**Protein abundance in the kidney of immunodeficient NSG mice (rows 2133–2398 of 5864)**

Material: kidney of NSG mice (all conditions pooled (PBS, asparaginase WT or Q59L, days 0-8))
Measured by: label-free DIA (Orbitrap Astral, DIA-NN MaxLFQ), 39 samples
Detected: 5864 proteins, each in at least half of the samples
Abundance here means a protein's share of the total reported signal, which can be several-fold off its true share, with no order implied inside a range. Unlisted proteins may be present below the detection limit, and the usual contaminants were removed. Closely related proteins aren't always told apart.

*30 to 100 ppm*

| symbol | protein id | description |
| --- | --- | --- |
| Actl6a | Q9Z2N8 | Actin-like protein 6A |
| Ado | Q6PDY2 | 2-aminoethanethiol dioxygenase |
| Afg1l | Q3V384 | AFG1-like ATPase |
| Afg3l1 | Q920A7 | Mitochondrial inner membrane m-AAA protease component AFG3L1 |
| Agfg1 | Q8K2K6 | Arf-GAP domain and FG repeat-containing protein 1 |
| Agk | Q9ESW4 | Acylglycerol kinase, mitochondrial |
| Ago2 | Q8CJG0 | Protein argonaute-2 |
| Agt | P11859 | Angiotensinogen |
| Ap2s1 | P62743 | AP-2 complex subunit sigma |
| Ap3m1 | Q9JKC8 | AP-3 complex subunit mu-1 |
| Apod | P51910 | Apolipoprotein D |
| App | P12023 | Amyloid-beta precursor protein |
| Arhgap17 | Q3UIA2 | Rho GTPase-activating protein 17 |
| Arhgef2 | Q60875 | Rho guanine nucleotide exchange factor 2 |
| Arhgef7 | Q9ES28 | Rho guanine nucleotide exchange factor 7 |
| Arl8a | Q8VEH3 | ADP-ribosylation factor-like protein 8A |
| Atp6ap2 | Q9CYN9 | Renin receptor |
| Atp6v0a1 | Q9Z1G4 | V-type proton ATPase 116 kDa subunit a 1 |
| Babam1 | Q3UI43 | BRISC and BRCA1-A complex member 1 |
| Bag2 | Q91YN9 | BAG family molecular chaperone regulator 2 |
| Baiap2 | Q8BKX1 | BAR/IMD domain-containing adapter protein 2 |
| Basp1 | Q91XV3 | Brain acid soluble protein 1 |
| Bsdc1 | Q80Y55 | BSD domain-containing protein 1 |
| Btd | Q8CIF4 | Biotinidase |
| Bub1b | Q9Z1S0 | Mitotic checkpoint serine/threonine-protein kinase BUB1 beta |
| Ca12 | Q8CI85 | Carbonic anhydrase 12 |
| Camk2d | Q6PHZ2 | Calcium/calmodulin-dependent protein kinase type II subunit delta |
| Capn1 | O35350 | Calpain-1 catalytic subunit |
| Capn2 | O08529 | Calpain-2 catalytic subunit |
| Casp3 | P70677 | Caspase-3 |
| Cc2d1b | Q8BRN9 | Coiled-coil and C2 domain-containing protein 1B |
| Cenpv | Q9CXS4 | Centromere protein V |
| Cgn | P59242 | Cingulin |
| Cnn2 | Q08093 | Calponin-2 |
| Cog6 | Q8R3I3 | Conserved oligomeric Golgi complex subunit 6 |
| Commd9 | Q8K2Q0 | COMM domain-containing protein 9 |
| Cops8 | Q8VBV7 | COP9 signalosome complex subunit 8 |
| Coq4 | Q8BGB8 | Ubiquinone biosynthesis protein COQ4 homolog, mitochondrial |
| Coq6 | Q8R1S0 | Ubiquinone biosynthesis monooxygenase COQ6, mitochondrial |
| Coq7 | P97478 | NADPH-dependent 3-demethoxyubiquinone 3-hydroxylase, mitochondrial |
| Coro1a | O89053 | Coronin-1A |
| Cpsf3 | Q9QXK7 | Cleavage and polyadenylation specificity factor subunit 3 |
| Cryzl1 | Q921W4 | Quinone oxidoreductase-like protein 1 |
| Ctbp1 | O88712 | C-terminal-binding protein 1 |
| Ctbs | Q8R242 | Di-N-acetylchitobiase |
| Ctnna2 | Q61301 | Catenin alpha-2 |
| Cutc | Q9D8X1 | Copper homeostasis protein cutC homolog |
| Cyfip1 | Q7TMB8 | Cytoplasmic FMR1-interacting protein 1 |
| Cyp2a4 | P15392 | Cytochrome P450 2A4 |
| Cyp7b1 | Q60991 | Cytochrome P450 7B1 |
| Dcaf8 | Q8N7N5 | DDB1- and CUL4-associated factor 8 |
| Ddx46 | Q569Z5 | Probable ATP-dependent RNA helicase DDX46 |
| Dennd10 | Q9D8N2 | DENN domain-containing protein 10 |
| Dhrs7b | Q99J47 | Dehydrogenase/reductase SDR family member 7B |
| Diaph1 | O08808 | Protein diaphanous homolog 1 |
| Dnajb2 | Q9QYI5 | DnaJ homolog subfamily B member 2 |
| Dnajc11 | Q5U458 | DnaJ homolog subfamily C member 11 |
| Dpy30 | Q99LT0 | Protein dpy-30 homolog |
| Drg1 | P32233 | Developmentally-regulated GTP-binding protein 1 |
| Efhd1 | Q9D4J1 | EF-hand domain-containing protein D1 |
| Ehd2 | Q8BH64 | EH domain-containing protein 2 |
| Emc1 | Q8C7X2 | ER membrane protein complex subunit 1 |
| Emc4 | Q9CZX9 | ER membrane protein complex subunit 4 |
| Emc8 | O70378 | ER membrane protein complex subunit 8 |
| Enoph1 | Q8BGB7 | Enolase-phosphatase E1 |
| Ensa | P60840 | Alpha-endosulfine |
| Epb41l5 | Q8BGS1 | Band 4.1-like protein 5 |
| Ephx1 | Q9D379 | Epoxide hydrolase 1 |
| Exoc3 | Q6KAR6 | Exocyst complex component 3 |
| F10 | O88947 | Coagulation factor X |
| Farp1 | F8VPU2 | FERM, ARHGEF and pleckstrin domain-containing protein 1 |
| Fbxo22 | Q78JE5 | F-box only protein 22 |
| Fcgrt | Q61559 | IgG receptor FcRn large subunit p51 |
| Fcho2 | Q3UQN2 | F-BAR domain only protein 2 |
| Fdxr | Q61578 | NADPH:adrenodoxin oxidoreductase, mitochondrial |
| Fmo5 | P97872 | Flavin-containing monooxygenase 5 |
| Frem2 | Q6NVD0 | FRAS1-related extracellular matrix protein 2 |
| Ftl1 | P29391 | Ferritin light chain 1 |
| Gaa | P70699 | Lysosomal alpha-glucosidase |
| Gadd45gip1 | Q9CR59 | Large ribosomal subunit protein mL64 |
| Gart | Q64737 | Trifunctional purine biosynthetic protein adenosine-3 |
| Gbe1 | Q9D6Y9 | 1,4-alpha-glucan-branching enzyme |
| Gcat | O88986 | 2-amino-3-ketobutyrate coenzyme A ligase, mitochondrial |
| Gchfr | P99025 | GTP cyclohydrolase 1 feedback regulatory protein |
| Gigyf2 | Q6Y7W8 | GRB10-interacting GYF protein 2 |
| Gm11992 | Q5SS90 | Uncharacterized protein C7orf57 homolog |
| Gmpr | Q9DCZ1 | GMP reductase 1 |
| Gnaq | P21279 | Guanine nucleotide-binding protein G(q) subunit alpha |
| Gnpda2 | Q9CRC9 | Glucosamine-6-phosphate deaminase 2 |
| Gprc5c | Q8K3J9 | G-protein coupled receptor family C group 5 member C |
| Grsf1 | Q8C5Q4 | G-rich sequence factor 1 |
| Gsdme | Q9Z2D3 | Gasdermin-E |
| Gtf2i | Q9ESZ8 | General transcription factor II-I |
| Hdhd5 | Q91WM2 | Haloacid dehalogenase-like hydrolase domain-containing 5 |
| Hnrnpul1 | Q8VDM6 | Heterogeneous nuclear ribonucleoprotein U-like protein 1 |
| Hs1bp3 | Q3TC93 | HCLS1-binding protein 3 |
| Htatip2 | Q9Z2G9 | Protein HTATIP2 |
| Huwe1 | Q7TMY8 | E3 ubiquitin-protein ligase HUWE1 |
| Ik | Q9Z1M8 | Protein Red |
| Inhca | Q9DBD0 | Inhibitor of carbonic anhydrase |
| Itga2b | Q9QUM0 | Integrin alpha-IIb |
| Itga6 | Q61739 | Integrin alpha-6 |
| Kank2 | Q8BX02 | KN motif and ankyrin repeat domain-containing protein 2 |
| Kdm6b | Q5NCY0 | Lysine-specific demethylase 6B |
| Kif13b | A0A286YCV9 | Kinesin family member 13B |
| Klk1 | P15947 | Kallikrein-1 |
| Ktn1 | Q61595 | Kinectin |
| Lamtor3 | O88653 | Ragulator complex protein LAMTOR3 |
| Lancl1 | O89112 | Glutathione S-transferase LANCL1 |
| Larp4 | Q8BWW4 | La-related protein 4 |
| Lgals3bp | Q07797 | Galectin-3-binding protein |
| Lias | Q99M04 | Lipoyl synthase, mitochondrial |
| Limd1 | Q9QXD8 | LIM domain-containing protein 1 |
| Lrba | Q9ESE1 | Lipopolysaccharide-responsive and beige-like anchor protein |
| Lrrc1 | Q80VQ1 | Leucine-rich repeat-containing protein 1 |
| Lrrfip1 | Q3UZ39 | Leucine-rich repeat flightless-interacting protein 1 |
| Ltbp2 | O08999 | Latent-transforming growth factor beta-binding protein 2 |
| Luc7l2 | Q7TNC4 | Putative RNA-binding protein Luc7-like 2 |
| Lztfl1 | Q9JHQ5 | Leucine zipper transcription factor-like protein 1 |
| Man2a1 | P27046 | Alpha-mannosidase 2 |
| Mark2 | Q05512 | Serine/threonine-protein kinase MARK2 |
| Mcrip2 | Q9CQB2 | MAPK regulated corepressor interacting protein 2 |
| Mcur1 | Q9CXD6 | Mitochondrial calcium uniporter regulator 1 |
| Med24 | Q99K74 | Mediator of RNA polymerase II transcription subunit 24 |
| Metap2 | O08663 | Methionine aminopeptidase 2 |
| Mmaa | Q8C7H1 | Methylmalonic aciduria type A homolog, mitochondrial |
| Mob1b/Mob1a | Q8BPB0 | MOB kinase activator 1B |
| Mrpl19 | Q9D338 | Large ribosomal subunit protein bL19m |
| Mrpl21 | Q9D1N9 | Large ribosomal subunit protein bL21m |
| Mrpl37 | Q921S7 | Large ribosomal subunit protein mL37 |
| Mrpl47 | Q8K2Y7 | Large ribosomal subunit protein uL29m |
| Mrpl49 | Q9CQ40 | Large ribosomal subunit protein mL49 |
| Mrpl58 | Q8R035 | Large ribosomal subunit protein mL62 |
| Mrpl9 | Q99N94 | Large ribosomal subunit protein bL9m |
| Mrps2 | Q924T2 | Small ribosomal subunit protein uS2m |
| Mrps23 | Q8VE22 | Small ribosomal subunit protein mS23 |
| Mrps26 | Q80ZS3 | Small ribosomal subunit protein mS26 |
| Mrps34 | Q9JIK9 | Small ribosomal subunit protein mS34 |
| Mrps9 | Q9D7N3 | Small ribosomal subunit protein uS9m |
| Mtmr1 | Q9Z2C4 | Phosphatidylinositol-3-phosphate phosphatase MTMR1 |
| Myo1e | E9Q634 | Unconventional myosin-Ie |
| Naa15 | Q80UM3 | N-alpha-acetyltransferase 15, NatA auxiliary subunit |
| Ndel1 | Q9ERR1 | Nuclear distribution protein nudE-like 1 |
| Neb | A0A571BF58 | Nebulin |
| Necap2 | Q9D1J1 | Adaptin ear-binding coat-associated protein 2 |
| Nes | Q6P5H2 | Nestin |
| Nlrx1 | Q3TL44 | NLR family member X1 |
| Nop58 | Q6DFW4 | Nucleolar protein 58 |
| Nudt9 | Q8BVU5 | ADP-ribose pyrophosphatase, mitochondrial |
| Numb | Q9QZS3 | Protein numb homolog |
| Ociad1 | Q9CRD0 | OCIA domain-containing protein 1 |
| Ocln | Q61146 | Occludin |
| Ogfr | Q99PG2 | Opioid growth factor receptor |
| Oma1 | Q9D8H7 | Metalloendopeptidase OMA1, mitochondrial |
| Osbpl8 | B9EJ86 | Oxysterol-binding protein-related protein 8 |
| Patj | Q63ZW7 | InaD-like protein |
| Pdk2 | Q9JK42 | [Pyruvate dehydrogenase (acetyl-transferring)] kinase isozyme 2, mitochondrial |
| Pdlim7 | Q3TJD7 | PDZ and LIM domain protein 7 |
| Pgrmc2 | Q80UU9 | Membrane-associated progesterone receptor component 2 |
| Pi4ka | E9Q3L2 | Phosphatidylinositol 4-kinase alpha |
| Pigt | Q8BXQ2 | GPI-anchor transamidase component PIGT |
| Pih1d1 | Q9CQJ2 | PIH1 domain-containing protein 1 |
| Plekhf2 | Q91WB4 | Pleckstrin homology domain-containing family F member 2 |
| Pnn | O35691 | Pinin |
| Pnpt1 | Q8K1R3 | Polyribonucleotide nucleotidyltransferase 1, mitochondrial |
| Ppfibp1 | Q8C8U0 | Liprin-beta-1 |
| Ppp1r12c | Q3UMT1 | Protein phosphatase 1 regulatory subunit 12C |
| Ppp1r21 | Q3TDD9 | Protein phosphatase 1 regulatory subunit 21 |
| Ppp2r2a | Q6P1F6 | Serine/threonine-protein phosphatase 2A 55 kDa regulatory subunit B alpha isoform |
| Ppp6r1 | Q7TSI3 | Serine/threonine-protein phosphatase 6 regulatory subunit 1 |
| Pqbp1 | Q91VJ5 | Polyglutamine-binding protein 1 |
| Prkaa2 | Q8BRK8 | 5'-AMP-activated protein kinase catalytic subunit alpha-2 |
| Prmt1 | Q9JIF0 | Protein arginine N-methyltransferase 1 |
| Prpf40a | Q9R1C7 | Pre-mRNA-processing factor 40 homolog A |
| Prrc1 | Q3UPH1 | Protein PRRC1 |
| Prrc2c | Q3TLH4 | Protein PRRC2C |
| Psat1 | Q99K85 | Phosphoserine aminotransferase |
| Psmf1 | Q8BHL8 | Proteasome inhibitor PI31 subunit |
| Pspc1 | Q8R326 | Paraspeckle component 1 |
| Ptk2 | P34152 | Focal adhesion kinase 1 |
| Ptpre | P49446 | Receptor-type tyrosine-protein phosphatase epsilon |
| Purb | O35295 | Transcriptional regulator protein Pur-beta |
| Q9D7E4 | Q9D7E4 | UPF0449 protein C19orf25 homolog |
| Rab22a | P35285 | Ras-related protein Rab-22A |
| Rab3gap1 | Q80UJ7 | Rab3 GTPase-activating protein catalytic subunit |
| Rab3il1 | Q8VDV3 | Guanine nucleotide exchange factor for Rab-3A |
| Rabep2 | Q91WG2 | Rab GTPase-binding effector protein 2 |
| Rabgap1 | A2AWA9 | Rab GTPase-activating protein 1 |
| Rap1gds1 | E9Q912 | Rap1 GTPase-GDP dissociation stimulator 1 |
| Rars1 | Q9D0I9 | Arginine--tRNA ligase, cytoplasmic |
| Rbm12 | Q8R4X3 | RNA-binding protein 12 |
| Rdh14 | Q9ERI6 | Retinol dehydrogenase 14 |
| Rdh7 | O88451 | Retinol dehydrogenase 7 |
| Rhot1 | Q8BG51 | Mitochondrial Rho GTPase 1 |
| Rhot2 | Q8JZN7 | Mitochondrial Rho GTPase 2 |
| Rnmt | Q9D0L8 | mRNA cap guanine-N(7) methyltransferase |
| Rpe | Q8VEE0 | Ribulose-phosphate 3-epimerase |
| Rps27 | Q6ZWU9 | Small ribosomal subunit protein eS27 |
| Rps6ka3 | P18654 | Ribosomal protein S6 kinase alpha-3 |
| Rtf1 | A2AQ19 | RNA polymerase-associated protein RTF1 homolog |
| Samhd1 | Q60710 | Deoxynucleoside triphosphate triphosphohydrolase SAMHD1 |
| Scfd1 | Q8BRF7 | Sec1 family domain-containing protein 1 |
| Sdcbp | O08992 | Syntenin-1 |
| Sdf2 | Q9DCT5 | Stromal cell-derived factor 2 |
| Sec16a | E9QAT4 | Protein transport protein Sec16A |
| Sec23ip | Q6NZC7 | SEC23-interacting protein |
| Sec24c | G3X972 | SEC24 homolog C, COPII coat complex component |
| Sec61a1 | P61620 | Protein transport protein Sec61 subunit alpha isoform 1 |
| Sec63 | Q8VHE0 | Translocation protein SEC63 homolog |
| Selenom | Q8VHC3 | Selenoprotein M |
| Selenoo | Q9DBC0 | Protein adenylyltransferase SelO, mitochondrial |
| Serpina3n | Q91WP6 | Serine protease inhibitor A3N |
| Serpina6 | Q06770 | Corticosteroid-binding globulin |
| Sf1 | Q64213 | Splicing factor 1 |
| Sin3a | Q60520 | Paired amphipathic helix protein Sin3a |
| Sirt3 | Q8R104 | NAD-dependent protein deacetylase sirtuin-3 |
| Slc12a7 | Q9WVL3 | Solute carrier family 12 member 7 |
| Slc25a45 | Q8CFJ7 | Solute carrier family 25 member 45 |
| Slc26a1 | P58735 | Sulfate anion transporter 1 |
| Slirp | Q9D8T7 | SRA stem-loop-interacting RNA-binding protein, mitochondrial |
| Slk | O54988 | STE20-like serine/threonine-protein kinase |
| Smarca2 | Q6DIC0 | SWI/SNF-related matrix-associated actin-dependent regulator of chromatin subfamily A member 2 |
| Smim20 | D3Z7Q2 | Small integral membrane protein 20 |
| Snca | O55042 | Alpha-synuclein |
| Sncg | Q9Z0F7 | Gamma-synuclein |
| Snf8 | Q9CZ28 | Vacuolar-sorting protein SNF8 |
| Snu13 | Q9D0T1 | NHP2-like protein 1 |
| Spcs1 | Q9D958 | Signal peptidase complex subunit 1 |
| Spryd4 | Q91WK1 | SPRY domain-containing protein 4 |
| Srp54 | P14576 | Signal recognition particle subunit SRP54 |
| Srsf9 | Q9D0B0 | Serine/arginine-rich splicing factor 9 |
| Stxbp3 | Q60770 | Syntaxin-binding protein 3 |
| Supv3l1 | Q80YD1 | ATP-dependent RNA helicase SUPV3L1, mitochondrial |
| Swap70 | Q6A028 | Switch-associated protein 70 |
| Synj2bp | Q9D6K5 | Synaptojanin-2-binding protein |
| Tbc1d13 | Q8R3D1 | TBC1 domain family member 13 |
| Tgfb1i1 | Q62219 | Transforming growth factor beta-1-induced transcript 1 protein |
| Thap4 | Q6P3Z3 | Peroxynitrite isomerase THAP4 |
| Thbs1 | P35441 | Thrombospondin-1 |
| Thop1 | Q8C1A5 | Thimet oligopeptidase |
| Thtpa | Q8JZL3 | Thiamine-triphosphatase |
| Tial1 | P70318 | Nucleolysin TIAR |
| Timm10b | Q9WV96 | Mitochondrial import inner membrane translocase subunit Tim10 B |
| Timp3 | P39876 | Metalloproteinase inhibitor 3 |
| Tmem62 | Q8BXJ9 | Transmembrane protein 62 |
| Tmlhe | Q91ZE0 | Trimethyllysine dioxygenase, mitochondrial |
| Tnfaip8 | Q921Z5 | Tumor necrosis factor alpha-induced protein 8 |
| Tnpo1 | Q8BFY9 | Transportin-1 |
| Tollip | Q9QZ06 | Toll-interacting protein |
| Trappc1 | Q5NCF2 | Trafficking protein particle complex subunit 1 |
| Trim3 | Q9R1R2 | Tripartite motif-containing protein 3 |
| Tsg101 | Q61187 | Tumor susceptibility gene 101 protein |
| Tsr2 | Q8C8T8 | Pre-rRNA-processing protein TSR2 homolog |
| Uba2 | Q9Z1F9 | SUMO-activating enzyme subunit 2 |
| Ubac1 | Q8VDI7 | Ubiquitin-associated domain-containing protein 1 |
| Ubxn7 | Q6P5G6 | UBX domain-containing protein 7 |
| Usp15 | Q8R5H1 | Ubiquitin carboxyl-terminal hydrolase 15 |
| Usp7 | Q6A4J8 | Ubiquitin carboxyl-terminal hydrolase 7 |
| Usp9x | P70398 | Ubiquitin carboxyl-terminal hydrolase 9X |
| Wasl | Q91YD9 | Actin nucleation-promoting factor WASL |
| Wdfy1 | E9Q4P1 | WD repeat and FYVE domain-containing protein 1 |
| Xrcc5 | P27641 | X-ray repair cross-complementing protein 5 |
| Yap1 | P46938 | Transcriptional coactivator YAP1 |
| Ykt6 | Q9CQW1 | Synaptobrevin homolog YKT6 |
| Zc3h18 | Q0P678 | Zinc finger CCCH domain-containing protein 18 |
| Zfyve19 | Q9DAZ9 | Abscission/NoCut checkpoint regulator |